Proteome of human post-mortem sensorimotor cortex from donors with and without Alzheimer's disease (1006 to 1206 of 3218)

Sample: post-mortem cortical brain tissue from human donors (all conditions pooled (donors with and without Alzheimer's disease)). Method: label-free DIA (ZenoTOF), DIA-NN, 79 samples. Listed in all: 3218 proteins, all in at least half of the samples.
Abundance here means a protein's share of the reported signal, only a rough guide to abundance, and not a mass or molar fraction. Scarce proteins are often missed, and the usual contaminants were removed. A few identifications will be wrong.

| Rank | Gene | Accession | Share (%) | Found in |
| --- | --- | --- | --- | --- |
| 1006 | USO1 | O60763 | 0.013 | 79/79 |
| 1007 | PSMA7 | O14818 | 0.013 | 79/79 |
| 1008 | CRKL | P46109 | 0.013 | 79/79 |
| 1009 | MVP | Q14764 | 0.013 | 79/79 |
| 1010 | RPL17 | P18621 | 0.013 | 79/79 |
| 1011 | STAM | Q92783 | 0.013 | 79/79 |
| 1012 | AP3D1 | O14617 | 0.013 | 79/79 |
| 1013 | PLS3 | P13797 | 0.013 | 79/79 |
| 1014 | PSMD4 | P55036 | 0.013 | 79/79 |
| 1015 | HNRNPA0 | Q13151 | 0.013 | 79/79 |
| 1016 | CLIC4 | Q9Y696 | 0.013 | 79/79 |
| 1017 | MAPK10 | P53779 | 0.013 | 79/79 |
| 1018 | MPP2 | Q14168 | 0.013 | 79/79 |
| 1019 | FKBP3 | Q00688 | 0.013 | 79/79 |
| 1020 | EZR | P15311 | 0.013 | 79/79 |
| 1021 | MAP2K6 | P52564 | 0.013 | 77/79 |
| 1022 | WDR37 | Q9Y2I8 | 0.013 | 79/79 |
| 1023 | MAP4 | P27816 | 0.012 | 79/79 |
| 1024 | SMAP1 | Q8IYB5 | 0.012 | 79/79 |
| 1025 | PSMD11 | O00231 | 0.012 | 79/79 |
| 1026 | PA2G4 | Q9UQ80 | 0.012 | 79/79 |
| 1027 | NECTIN1 | Q15223 | 0.012 | 72/79 |
| 1028 | PLXNA4 | Q9HCM2 | 0.012 | 79/79 |
| 1029 | EFHD2 | Q96C19 | 0.012 | 79/79 |
| 1030 | SCP2 | P22307 | 0.012 | 79/79 |
| 1031 | CSE1L | P55060 | 0.012 | 79/79 |
| 1032 | PGLS | O95336 | 0.012 | 79/79 |
| 1033 | PSMC5 | P62195 | 0.012 | 79/79 |
| 1034 | USP15 | Q9Y4E8 | 0.012 | 79/79 |
| 1035 | LRPPRC | P42704 | 0.012 | 79/79 |
| 1036 | PSMA1 | P25786 | 0.012 | 79/79 |
| 1037 | STOML2 | Q9UJZ1 | 0.012 | 79/79 |
| 1038 | AGAP3 | Q96P47 | 0.012 | 79/79 |
| 1039 | TOM1 | O60784 | 0.012 | 79/79 |
| 1040 | LYRM4 | Q9HD34 | 0.012 | 79/79 |
| 1041 | REEP5 | Q00765 | 0.012 | 79/79 |
| 1042 | SVIP | Q8NHG7 | 0.012 | 78/79 |
| 1043 | BLVRA | P53004 | 0.012 | 79/79 |
| 1044 | FAU | P62861 | 0.012 | 79/79 |
| 1045 | CEP170B | Q9Y4F5 | 0.012 | 79/79 |
| 1046 | ENDOD1 | O94919 | 0.012 | 79/79 |
| 1047 | IQSEC1 | Q6DN90 | 0.012 | 79/79 |
| 1048 | RPS23 | P62266 | 0.012 | 79/79 |
| 1049 | RCN2 | Q14257 | 0.012 | 79/79 |
| 1050 | CD59 | P13987 | 0.012 | 79/79 |
| 1051 | MARK2 | Q7KZI7 | 0.012 | 79/79 |
| 1052 | DNAJA2 | O60884 | 0.012 | 79/79 |
| 1053 | FUS | P35637 | 0.012 | 79/79 |
| 1054 | PITRM1 | Q5JRX3 | 0.012 | 74/79 |
| 1055 | NCKAP1 | Q9Y2A7 | 0.012 | 79/79 |
| 1056 | COPS4 | Q9BT78 | 0.012 | 79/79 |
| 1057 | COPS2 | P61201 | 0.012 | 79/79 |
| 1058 | GNPDA1 | P46926 | 0.012 | 64/79 |
| 1059 | NDRG3 | Q9UGV2 | 0.012 | 79/79 |
| 1060 | ARHGAP1 | Q07960 | 0.012 | 79/79 |
| 1061 | ACOT1 | Q86TX2 | 0.012 | 79/79 |
| 1062 | HNRNPH2 | P55795 | 0.012 | 79/79 |
| 1063 | WASF1 | Q92558 | 0.012 | 79/79 |
| 1064 | CTTN | Q14247 | 0.012 | 79/79 |
| 1065 | RMDN3 | Q96TC7 | 0.012 | 79/79 |
| 1066 | RPS19 | P39019 | 0.012 | 79/79 |
| 1067 | HIBADH | P31937 | 0.012 | 79/79 |
| 1068 | RPS15A | P62244 | 0.012 | 79/79 |
| 1069 | TPRG1L | Q5T0D9 | 0.012 | 79/79 |
| 1070 | CD81 | P60033 | 0.012 | 77/79 |
| 1071 | GIT1 | Q9Y2X7 | 0.012 | 79/79 |
| 1072 | GLTP | Q9NZD2 | 0.012 | 78/79 |
| 1073 | ANXA4 | P09525 | 0.012 | 79/79 |
| 1074 | MACF1 | Q9UPN3 | 0.012 | 79/79 |
| 1075 | RPL35 | P42766 | 0.012 | 79/79 |
| 1076 | DHX9 | Q08211 | 0.012 | 79/79 |
| 1077 | PTMA | P06454 | 0.012 | 79/79 |
| 1078 | BANF1 | O75531 | 0.012 | 79/79 |
| 1079 | MRPL12 | P52815 | 0.012 | 79/79 |
| 1080 | LARS1 | Q9P2J5 | 0.012 | 78/79 |
| 1081 | SNX2 | O60749 | 0.012 | 79/79 |
| 1082 | PRKCSH | P14314 | 0.012 | 79/79 |
| 1083 | SH3GL1 | Q99961 | 0.012 | 79/79 |
| 1084 | ACADVL | P49748 | 0.012 | 79/79 |
| 1085 | ABRACL | Q9P1F3 | 0.012 | 78/79 |
| 1086 | MECR | Q9BV79 | 0.012 | 79/79 |
| 1087 | SOD1 | P00441 | 0.012 | 70/79 |
| 1088 | RAB5B | P61020 | 0.012 | 79/79 |
| 1089 | RAB1B | Q9H0U4 | 0.011 | 79/79 |
| 1090 | SLC2A3 | P11169 | 0.011 | 76/79 |
| 1091 | BDH2 | Q9BUT1 | 0.011 | 79/79 |
| 1092 | DGLUCY | Q7Z3D6 | 0.011 | 68/79 |
| 1093 | MYO18A | Q92614 | 0.011 | 79/79 |
| 1094 | PLPBP | O94903 | 0.011 | 79/79 |
| 1095 | PPFIA3 | O75145 | 0.011 | 79/79 |
| 1096 | PSMC3 | P17980 | 0.011 | 79/79 |
| 1097 | CAPN2 | P17655 | 0.011 | 79/79 |
| 1098 | SCO1 | O75880 | 0.011 | 79/79 |
| 1099 | PRKACB | P22694 | 0.011 | 79/79 |
| 1100 | EIF2S3 | P41091 | 0.011 | 79/79 |
| 1101 | NCALD | P61601 | 0.011 | 79/79 |
| 1102 | CNTN2 | Q02246 | 0.011 | 79/79 |
| 1103 | HP | P00738 | 0.011 | 77/79 |
| 1104 | MLF2 | Q15773 | 0.011 | 79/79 |
| 1105 | BAIAP2 | Q9UQB8 | 0.011 | 79/79 |
| 1106 | ROGDI | Q9GZN7 | 0.011 | 79/79 |
| 1107 | AP1M1 | Q9BXS5 | 0.011 | 79/79 |
| 1108 | SDCBP | O00560 | 0.011 | 79/79 |
| 1109 | RAP1GAP | P47736 | 0.011 | 79/79 |
| 1110 | SDR39U1 | Q9NRG7 | 0.011 | 79/79 |
| 1111 | PEF1 | Q9UBV8 | 0.011 | 79/79 |
| 1112 | GLIPR2 | Q9H4G4 | 0.011 | 79/79 |
| 1113 | CLASP1 | Q7Z460 | 0.011 | 78/79 |
| 1114 | PREPL | Q4J6C6 | 0.011 | 79/79 |
| 1115 | CHMP1B | Q7LBR1 | 0.011 | 79/79 |
| 1116 | FKBP1A | P62942 | 0.011 | 79/79 |
| 1117 | GLO1 | Q04760 | 0.011 | 79/79 |
| 1118 | SEC31A | O94979 | 0.011 | 79/79 |
| 1119 | SLC8A1 | P32418 | 0.011 | 79/79 |
| 1120 | POR | P16435 | 0.011 | 75/79 |
| 1121 | NECAB1 | Q8N987 | 0.011 | 79/79 |
| 1122 | IARS2 | Q9NSE4 | 0.011 | 79/79 |
| 1123 | CMC1 | Q7Z7K0 | 0.011 | 75/79 |
| 1124 | ATPAF1 | Q5TC12 | 0.011 | 79/79 |
| 1125 | NCKIPSD | Q9NZQ3 | 0.011 | 79/79 |
| 1126 | CDH13 | P55290 | 0.011 | 79/79 |
| 1127 | C2CD5 | Q86YS7 | 0.011 | 79/79 |
| 1128 | ATP5IF1 | Q9UII2 | 0.011 | 79/79 |
| 1129 | NECAP1 | Q8NC96 | 0.011 | 79/79 |
| 1130 | PRKAR2A | P13861 | 0.011 | 79/79 |
| 1131 | AKR7A2 | O43488 | 0.011 | 79/79 |
| 1132 | DDT | P30046 | 0.011 | 77/79 |
| 1133 | TFAM | Q00059 | 0.011 | 79/79 |
| 1134 | RPS29 | P62273 | 0.011 | 79/79 |
| 1135 | PPIL1 | Q9Y3C6 | 0.011 | 79/79 |
| 1136 | TUBB8 | Q3ZCM7 | 0.011 | 79/79 |
| 1137 | LGALS3 | P17931 | 0.011 | 79/79 |
| 1138 | PAFAH1B1 | P43034 | 0.011 | 79/79 |
| 1139 | BCAP31 | P51572 | 0.011 | 79/79 |
| 1140 | CLVS2 | Q5SYC1 | 0.011 | 79/79 |
| 1141 | PRKCE | Q02156 | 0.011 | 79/79 |
| 1142 | LCP1 | P13796 | 0.011 | 79/79 |
| 1143 | PSMB4 | P28070 | 0.011 | 79/79 |
| 1144 | SKIC8 | Q9GZS3 | 0.011 | 79/79 |
| 1145 | PRAF2 | O60831 | 0.011 | 78/79 |
| 1146 | FDPS | P14324 | 0.011 | 79/79 |
| 1147 | DIAPH1 | O60610 | 0.011 | 76/79 |
| 1148 | DDI2 | Q5TDH0 | 0.011 | 78/79 |
| 1149 | NCAM2 | O15394 | 0.011 | 79/79 |
| 1150 | PDE12 | Q6L8Q7 | 0.011 | 79/79 |
| 1151 | PLEKHA1 | Q9HB21 | 0.011 | 79/79 |
| 1152 | PSMC1 | P62191 | 0.011 | 79/79 |
| 1153 | KIF1A | Q12756 | 0.011 | 79/79 |
| 1154 | CIRBP | Q14011 | 0.011 | 79/79 |
| 1155 | NOP58 | Q9Y2X3 | 0.011 | 79/79 |
| 1156 | CMAS | Q8NFW8 | 0.011 | 79/79 |
| 1157 | FBL | P22087 | 0.011 | 79/79 |
| 1158 | PSMB1 | P20618 | 0.011 | 79/79 |
| 1159 | RARS1 | P54136 | 0.011 | 79/79 |
| 1160 | RPA3 | P35244 | 0.011 | 78/79 |
| 1161 | KHDRBS1 | Q07666 | 0.011 | 79/79 |
| 1162 | FGB | P02675 | 0.011 | 78/79 |
| 1163 | PSMF1 | Q92530 | 0.011 | 79/79 |
| 1164 | SNRPB | P14678 | 0.011 | 79/79 |
| 1165 | INPP4A | Q96PE3 | 0.011 | 78/79 |
| 1166 | UBA6 | A0AVT1 | 0.011 | 79/79 |
| 1167 | GSTM5 | P46439 | 0.01 | 65/79 |
| 1168 | RPL15 | P61313 | 0.01 | 79/79 |
| 1169 | MICOS13 | Q5XKP0 | 0.01 | 79/79 |
| 1170 | GSK3A | P49840 | 0.01 | 79/79 |
| 1171 | EIF4E | P06730 | 0.01 | 79/79 |
| 1172 | SND1 | Q7KZF4 | 0.01 | 79/79 |
| 1173 | AAK1 | Q2M2I8 | 0.01 | 79/79 |
| 1174 | NDUFB7 | P17568 | 0.01 | 79/79 |
| 1175 | OAT | P04181 | 0.01 | 79/79 |
| 1176 | GNA11 | P29992 | 0.01 | 79/79 |
| 1177 | CPLX1 | O14810 | 0.01 | 77/79 |
| 1178 | ELAVL2 | Q12926 | 0.01 | 72/79 |
| 1179 | TPM1 | P09493 | 0.01 | 79/79 |
| 1180 | PLEKHA6 | Q9Y2H5 | 0.01 | 60/79 |
| 1181 | SRSF1 | Q07955 | 0.01 | 79/79 |
| 1182 | ACOT9 | Q9Y305 | 0.01 | 79/79 |
| 1183 | MYEF2 | Q9P2K5 | 0.01 | 79/79 |
| 1184 | SUGT1 | Q9Y2Z0 | 0.01 | 79/79 |
| 1185 | KCNA2 | P16389 | 0.01 | 78/79 |
| 1186 | PITPNA | Q00169 | 0.01 | 79/79 |
| 1187 | ELAVL1 | Q15717 | 0.01 | 79/79 |
| 1188 | FGG | P02679 | 0.01 | 78/79 |
| 1189 | H1-2 | P16403 | 0.01 | 79/79 |
| 1190 | ALAD | P13716 | 0.01 | 79/79 |
| 1191 | ARFGAP1 | Q8N6T3 | 0.01 | 79/79 |
| 1192 | PACSIN2 | Q9UNF0 | 0.01 | 79/79 |
| 1193 | RTRAF | Q9Y224 | 0.01 | 79/79 |
| 1194 | CHMP4B | Q9H444 | 0.01 | 79/79 |
| 1195 | UQCR10 | Q9UDW1 | 0.01 | 79/79 |
| 1196 | HMOX2 | P30519 | 0.01 | 79/79 |
| 1197 | NANS | Q9NR45 | 0.01 | 79/79 |
| 1198 | SCCPDH | Q8NBX0 | 0.01 | 79/79 |
| 1199 | AQP4 | P55087 | 0.01 | 79/79 |
| 1200 | RPL28 | P46779 | 0.01 | 79/79 |
| 1201 | GNB5 | O14775 | 0.01 | 79/79 |
| 1202 | ABLIM2 | Q6H8Q1 | 0.01 | 79/79 |
| 1203 | SGTB | Q96EQ0 | 0.01 | 79/79 |
| 1204 | UBE2V2 | Q15819 | 0.01 | 76/79 |
| 1205 | ADSS2 | P30520 | 0.01 | 79/79 |
| 1206 | AP3M2 | P53677 | 0.01 | 79/79 |